# Abcg3, ATP-binding cassette sub-family G member 3, Mus musculus [Q99P81]

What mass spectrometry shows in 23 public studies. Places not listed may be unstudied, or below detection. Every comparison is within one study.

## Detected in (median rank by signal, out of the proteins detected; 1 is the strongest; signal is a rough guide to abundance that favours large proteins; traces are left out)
  splenic red pulp macrophages — #770 of 6400 (1 study)
  thymus — #3200 of 7800 (3 studies, 2200 to 4500)
  spleen — #3100 of 7400 (8 studies, middle half 2300 to 3600)
  CD4+ T cells — #4700 of 7100 (2 studies, 4700 to 4800)
  CD8+ T cells — #4700 of 6800 (2 studies, 4500 to 4900)

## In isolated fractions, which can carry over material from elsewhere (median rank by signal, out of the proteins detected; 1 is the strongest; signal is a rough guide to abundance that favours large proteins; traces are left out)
  spleen, integral membranes — #310 of 2200 (1 study)

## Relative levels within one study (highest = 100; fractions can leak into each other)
  spleen 100, bone marrow 29

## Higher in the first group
  liver of mice | CDAHFD vs regular chow | 1.7× (n=6)
  CD11b-positive microglia isolated from cerebrum of mice | APP NL-G-F knock-in vs wild type, 12 months old | 3.1× (n=3)
  spleen of C57BL/6J mice | 4 weeks vs 1 week of age | 2.7× (n=10)

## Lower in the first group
  CD19+ B cells sorted from lymph nodes of adult C57BL/6 mice | LPS and IL-4 (24 h) vs naive | 4.1× (n=3)
  splenic CD23+ B cells from mice, purified and stimulated in vitro | TLR9 ligand added vs none, in Rock1 knockout B cells stimulated with anti-IgM and anti-CD40 | 1.4× (n=4)
  B cells purified from lymph nodes of adult C57BL/6 mice | anti-CD40 (40 h) vs naive | 5.2× (n=3)
  B cells purified from lymph nodes of adult C57BL/6 mice | anti-IgM (40 h) vs naive | quantified only in naive (n=3)
  B cells purified from lymph nodes of adult C57BL/6 mice | anti-IgM + anti-CD40 (40 h) vs naive | quantified only in naive (n=3)
  B cells purified from lymph nodes of adult C57BL/6 mice | anti-IgM + anti-CD40 + IL-4 (40 h) vs naive | 3.9× (n=3)
  B cells purified from lymph nodes of adult C57BL/6 mice | anti-IgM + IL-4 (40 h) vs naive | quantified only in naive (n=3)
  CD8+ T cells from wild-type mice | CD3/CD28 stimulation for 48 h vs not stimulated, Foxk1 knockout | 3.6× (n=4)
  in vitro-expanded IL-17-producing γδ T cells from mouse lymph nodes | IL-1β and IL-23 (psoriatic) vs IL-7 alone (homeostatic) | 1.6× (n=12)

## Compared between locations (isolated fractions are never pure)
  Mus musculus | pDC vs cDC1 | 3.8× lower (n=4)
  Mus musculus | pDC vs cDC2 | 4.3× lower (n=4)